**Bos taurus C6 Complement component C6 [Q29RU4]**

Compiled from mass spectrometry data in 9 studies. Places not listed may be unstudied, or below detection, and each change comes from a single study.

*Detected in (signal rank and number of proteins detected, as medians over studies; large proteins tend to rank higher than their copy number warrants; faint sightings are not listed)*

• blood plasma	no. 86 of 220 (2 studies, 77 to 96)
• blood serum	no. 250 of 400 (1 study)
• vitreous humor	no. 810 of 1200 (1 study)
• kidney	no. 2200 of 5200 (1 study)
• submandibular gland	no. 2000 of 3100 (1 study)
• testis	no. 2800 of 4400 (1 study)

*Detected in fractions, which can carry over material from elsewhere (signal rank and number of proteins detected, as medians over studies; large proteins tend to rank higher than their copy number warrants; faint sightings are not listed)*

• fetal bovine serum, small extracellular vesicles	no. 120 of 800 (1 study)
• ovarian medulla, decellularized extracellular matrix	no. 410 of 2200 (1 study)
• endometrium, decellularized extracellular matrix	no. 570 of 1900 (1 study)

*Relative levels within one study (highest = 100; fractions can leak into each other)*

• ovarian medulla decellularized extracellular matrix 100, endometrium decellularized extracellular matrix 63, ovarian cortex decellularized extracellular matrix 57, oviduct decellularized extracellular matrix 32

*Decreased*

• heat inactivation after EV depletion vs no heat inactivation, in small extracellular vesicles isolated by ultracentrifugation from foetal bovine serum: 2.4x (n=3)

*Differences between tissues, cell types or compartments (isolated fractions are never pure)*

• endometrium vs oviduct, in Bos taurus decellularized extracellular matrix: 2x higher (n=10)
• ovarian cortex vs ovarian medulla, in Bos taurus decellularized extracellular matrix: 1.7x lower (n=10)